**IFIT2 Interferon-induced protein with tetratricopeptide repeats 2, Homo sapiens [P09913] (entries 1 to 166 of 332)**

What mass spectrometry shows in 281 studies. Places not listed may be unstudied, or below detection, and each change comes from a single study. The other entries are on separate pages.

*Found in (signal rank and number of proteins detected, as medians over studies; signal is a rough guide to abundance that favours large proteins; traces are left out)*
HFF-1 cells (Homo sapiens with Human betaherpesvirus 5)  rank 200 of 5100 (1 study)
THP-1 cells (Homo sapiens with Mycobacterium marinum)  rank 180 of 3100 (1 study)
HFFF-TERT fibroblasts (Homo sapiens with human cytomegalovirus)  rank 260 of 5800 (1 study)
MCF7-TR cells  rank 280 of 3100 (1 study)
upper respiratory tract swabs (Homo sapiens with Severe acute respiratory syndrome coronavirus 2)  rank 180 of 1200 (1 study)
AGS cells  rank 410 of 5300 (3 studies, 49 to 3300)
A549 cells (Homo sapiens with Influenza A virus)  rank 460 of 5600 (3 studies, 350 to 620)
nasal epithelium ALI culture (Homo sapiens with Severe acute respiratory syndrome coronavirus 2)  rank 440 of 4300 (1 study)
Panc 10.05 cells  rank 580 of 5500 (1 study)
tumor pericytes  rank 660 of 5600 (1 study)
HFFF2 cells (Homo sapiens with Human betaherpesvirus 5)  rank 770 of 6800 (1 study)
breast tumor  rank 770 of 4100 (3 studies, 290 to 3100)
monocyte-derived macrophages  rank 860 of 4300 (3 studies, 430 to 2600)
Huh7 cells (Homo sapiens with Severe acute respiratory syndrome coronavirus 2)  rank 920 of 4200 (1 study)
HFFF-TERT fibroblasts (Homo sapiens with Human betaherpesvirus 5)  rank 1200 of 7000 (2 studies, 940 to 1500)
NB4 cells  rank 940 of 3800 (1 study)
pancreatic ductal adenocarcinoma cells  rank 580 of 1400 (1 study)
nasal secretions  rank 610 of 1400 (1 study)
RD cells  rank 1400 of 7700 (2 studies, 1200 to 1600)
macrophages  rank 1000 of 3600 (2 studies, 940 to 1100)
SCaBER cells  rank 1300 of 5400 (1 study)
BT40 cells  rank 1200 of 4600 (1 study)
LM3 cells  rank 1300 of 5300 (1 study)
WI-38 cells  rank 930 of 2500 (1 study)
PL45 cells  rank 930 of 2500 (1 study)
HCA2 fibroblasts  rank 910 of 2000 (1 study)
ocular surface  rank 830 of 1600 (1 study)
valve interstitial cells  rank 1900 of 7600 (1 study)
pleura  rank 1700 of 5500 (1 study)
mesangial cells  rank 1900 of 6800 (1 study)
fibroblasts (Homo sapiens with human cytomegalovirus)  rank 1900 of 6600 (1 study)
THP-1 macrophages  rank 1700 of 5100 (2 studies, 1300 to 2100)
fibroblasts (Homo sapiens with Human betaherpesvirus 5)  rank 2000 of 6900 (1 study)
OKF6/TERT1 cells  rank 1600 of 4100 (1 study)
HaCaT cells (Homo sapiens with Human alphaherpesvirus 1)  rank 1900 of 5800 (1 study)
SCC13 cells  rank 1700 of 4400 (1 study)
pericytes (Homo sapiens with Severe acute respiratory syndrome coronavirus 2)  rank 2100 of 6500 (1 study)
iPSC-derived macrophages  rank 2200 of 7200 (2 studies, 670 to 3800)
coronary artery smooth muscle cells  rank 1700 of 4000 (1 study)
A549 cells (Homo sapiens with Influenza B virus)  rank 2000 of 5300 (1 study)
midbrain organoids  rank 2100 of 6300 (1 study)
MDA-MB-231 cells  rank 2000 of 5300 (20 studies, middle half 1700 to 2500)
Hs 766T cells  rank 1400 of 2700 (1 study)
pericytes  rank 2200 of 6500 (1 study)
pericytes (Homo sapiens with Human immunodeficiency virus 1 with Severe acute respiratory syndrome coronavirus 2)  rank 2200 of 6500 (1 study)
THP-1 cells (Homo sapiens with Semliki Forest virus)  rank 2000 of 4900 (1 study)
KBM-7 cells  rank 2500 of 7500 (1 study)
keratinocytes  rank 1900 of 4200 (2 studies, 1300 to 2400)
meibomian gland carcinoma cells  rank 1800 of 3800 (1 study)
LGG275 astrocytoma cells  rank 2100 of 5300 (1 study)
BT-549 cells  rank 2400 of 7000 (1 study)
monocyte-derived mature dendritic cells (Homo sapiens with Human alphaherpesvirus 2)  rank 1800 of 3900 (1 study)
ovarian tumor  rank 2700 of 8100 (2 studies, 2200 to 3100)
RD cells (Homo sapiens with Enterovirus A71)  rank 1500 of 2600 (1 study)
MFM223 and MDA-MB-231 cells  rank 2500 of 6900 (1 study)
blood neutrophils  rank 1900 of 4000 (6 studies, 1300 to 2500)
NCI-H1975 cells  rank 2800 of 7900 (1 study)
SW1990 cells  rank 2600 of 7000 (1 study)
GSC456 glioblastoma stem cells  rank 2700 of 7000 (1 study)
neutrophils  rank 2300 of 5000 (1 study)
primary hepatocytes  rank 2400 of 5400 (2 studies, 1800 to 2900)
Calu-3 cells (Homo sapiens with Severe acute respiratory syndrome coronavirus 2)  rank 2800 of 7400 (3 studies, 2600 to 4900)
pancreatic cancer cell lines  rank 2000 of 3500 (1 study)
HaCaT cells  rank 2800 of 7100 (4 studies, 2100 to 4000)
gingival fibroblasts (Homo sapiens with Human alphaherpesvirus 1)  rank 2400 of 5200 (1 study)
umbilical vein endothelial cells  rank 2700 of 6500 (1 study)
breast  rank 2800 of 6600 (2 studies, 1700 to 3800)
HPAF-II cells  rank 2400 of 4900 (1 study)
brain  rank 2600 of 5700 (2 studies, 2200 to 3000)
skin fibroblasts  rank 2300 of 4500 (3 studies, 1700 to 2600)
microglia  rank 3000 of 7200 (1 study)
H226 cells  rank 2000 of 3100 (1 study)
A431 cells  rank 3100 of 7900 (3 studies, 2800 to 4000)
olfactory mucosa  rank 2100 of 3300 (1 study)
HL-60 cells  rank 2700 of 5900 (1 study)
SK-N-SH cells (Homo sapiens with Japanese encephalitis virus)  rank 2000 of 3200 (1 study)
MUTZ-3 cells  rank 2300 of 4200 (1 study)
SK-N-SH cells (Homo sapiens with West Nile virus)  rank 2000 of 3200 (1 study)
imBMEP-A cells  rank 2100 of 3500 (1 study)
HFFF2 cells  rank 3000 of 6700 (1 study)
trophectoderm stem cells  rank 2000 of 3000 (1 study)
pancreatic cancer cells  rank 2400 of 4000 (1 study)
lung  rank 2900 of 5800 (5 studies, 1200 to 4700)
HMy2.C1R cells  rank 3300 of 7700 (1 study)
dermal fibroblasts  rank 2500 of 4500 (4 studies, 2200 to 2800)
HGEK-16 gingival keratinocytes (Homo sapiens with Aggregatibacter aphrophilus with Aggregatibacter actinomycetemcomitans)  rank 2200 of 3300 (1 study)
MIA PaCa-2 cells  rank 3100 of 6800 (3 studies, 2500 to 4600)
Ewing sarcoma cells  rank 3200 of 7300 (1 study)
olfactory bulb  rank 2200 of 3300 (1 study)
cultured cancer cells  rank 3500 of 8300 (1 study)
foreskin fibroblasts  rank 3300 of 7200 (1 study)
oral squamous cell carcinoma  rank 2600 of 4600 (1 study)
low-grade serous ovarian carcinoma cell lines  rank 2900 of 5500 (1 study)
OV81.2 cells  rank 3300 of 7200 (1 study)
liver  rank 2900 of 5400 (10 studies, middle half 2800 to 3500)
MDA-MB-468 cells  rank 3200 of 6700 (1 study)
HEK293T cells  rank 3700 of 8600 (3 studies, 1300 to 5200)
lung tumor  rank 3300 of 6800 (2 studies, 2600 to 4000)
cardiac fibroblasts  rank 2500 of 3900 (1 study)
bone marrow plasma cells  rank 3100 of 5900 (1 study)
brainstem  rank 2600 of 4000 (1 study)
mature monocyte-derived dendritic cells (Homo sapiens with human herpesvirus 2)  rank 2500 of 3800 (1 study)
melanoma  rank 3500 of 7400 (2 studies, 3300 to 3800)
HT-29 cells  rank 4000 of 9400 (2 studies, 3600 to 4400)
differentiated neural progenitor cells  rank 3200 of 5900 (1 study)
cholangiocytes  rank 3600 of 7500 (1 study)
N/TERT-1 keratinocytes  rank 3500 of 6900 (1 study)
bronchoalveolar lavage fluid  rank 2800 of 4600 (1 study)
CHME3 cells  rank 2600 of 3800 (1 study)
PANC-1 cells  rank 3700 of 7800 (3 studies, 1700 to 3800)
enteroids  rank 3400 of 6300 (1 study)
white matter  rank 3500 of 6900 (1 study)
synovial membrane  rank 3600 of 7000 (1 study)
head and neck squamous cell carcinoma tumor  rank 4100 of 9200 (1 study)
DKFZ-BT40 cells  rank 3300 of 5600 (1 study)
RPMI 8226 cells  rank 3000 of 4900 (1 study)
Hs 578T cells  rank 3300 of 5500 (1 study)
metastatic pancreatic ductal adenocarcinoma tumor  rank 3700 of 7000 (1 study)
Calu-3 cells  rank 3900 of 7400 (2 studies, 2700 to 5100)
peripheral blood mononuclear cells  rank 3500 of 5900 (1 study)
THP-1 cells  rank 3600 of 6200 (3 studies, 1500 to 4100)
MD55A3 cells  rank 4000 of 7700 (1 study)
pancreatic tumor  rank 4100 of 8200 (2 studies, 3800 to 4400)
pancreatic stroma  rank 3400 of 5300 (1 study)
LS1034 cells  rank 4100 of 7900 (1 study)
liver spheroids  rank 3600 of 5900 (1 study)
kidney tubular epithelial cells  rank 4400 of 9200 (1 study)
urinary bladder  rank 3100 of 4600 (1 study)
Caco-2 cells (Homo sapiens with Severe acute respiratory syndrome coronavirus 2)  rank 4000 of 7400 (1 study)
high-grade glioma  rank 3200 of 4600 (1 study)
myocardium  rank 3700 of 6000 (1 study)
EBC-1 cells  rank 4100 of 7100 (1 study)
PC-3 cells  rank 4200 of 7500 (5 studies, 3400 to 4600)
OECM-1 cells  rank 4100 of 6700 (1 study)
glioblastoma  rank 4500 of 8300 (2 studies, 4200 to 4900)
OCI-Ly1 cells  rank 4500 of 7900 (1 study)
DKFZ-BT66 cells  rank 3900 of 5700 (1 study)
vertebra bone marrow  rank 3800 of 5400 (1 study)
iPSC-derived astrocytes (Homo sapiens with JC polyomavirus)  rank 4500 of 7600 (1 study)
LM2 cells  rank 4400 of 7100 (1 study)
LS180 cells  rank 5400 of 11000 (1 study)
jejunal enterocytes  rank 4100 of 6200 (1 study)
adrenal gland  rank 4200 of 6300 (1 study)
kidney  rank 4200 of 6400 (1 study)
fibroblasts  rank 4700 of 7600 (1 study)
placenta barrier model  rank 4700 of 7200 (1 study)
colorectal tumor  rank 5700 of 10000 (1 study)
prefrontal cortex  rank 5300 of 8500 (1 study)
SK-MEL-2 cells  rank 5200 of 8000 (1 study)
NALM-6 cells  rank 5400 of 8100 (1 study)
HMC3 cells  rank 5600 of 8200 (1 study)
PSN1 cells  rank 6000 of 8900 (1 study)
lentoid bodies  rank 6100 of 8700 (1 study)

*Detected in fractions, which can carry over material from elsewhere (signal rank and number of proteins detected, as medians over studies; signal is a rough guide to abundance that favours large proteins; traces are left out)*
fibroblasts, cytosol (Homo sapiens with Murine respirovirus)  rank 160 of 5900 (1 study)
fibroblasts, organelles (Homo sapiens with Murine respirovirus)  rank 300 of 6700 (1 study)
fibroblasts, nucleus (Homo sapiens with Murine respirovirus)  rank 850 of 6600 (1 study)
vascular smooth muscle cells, extracellular vesicles  rank 750 of 3900 (1 study)

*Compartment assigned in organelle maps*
dense cytosol  MRC-5 cells, fibroblasts

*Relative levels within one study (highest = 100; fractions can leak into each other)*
pleura cancer cell lines 100, thyroid cancer cells 84, upper aerodigestive tract cancer cell lines 74, biliary tract cancer cell lines 41, down to soft tissue cancer cell lines 16
HCC1937 cells 100, HCC70 cells 73, BT-549 cells 71, HCC1954 cells 43, down to SK-BR-3 cells 18
HCC38 cells 100, MDA-MB-157 cells 56, BT-20 cells 31, HCC1419 cells 24, down to T47D cells 17
MDA-MB-231 cells 100, HCC1937 cells 87, BT-549 cells 25, MDA-MB-468 cells 21, down to HCC2157 cells 15
foreskin fibroblasts 100, embryoid bodies 12, induced pluripotent stem cells 8
SK-MEL-3 cells 100, RPMI-7951 cells 25, SH-4 cells 15, A375 cells 10, down to G-361 cells 5
COG-LL-356h cells 100, CCRF-SB cells 58, COG-LL-355h cells 41, COG-LL-394h cells 32, down to KARPAS-45 cells 8
CAL-33 cells 100, SK-N-AS cells 10, HEK293T cells 9, Jurkat cells 7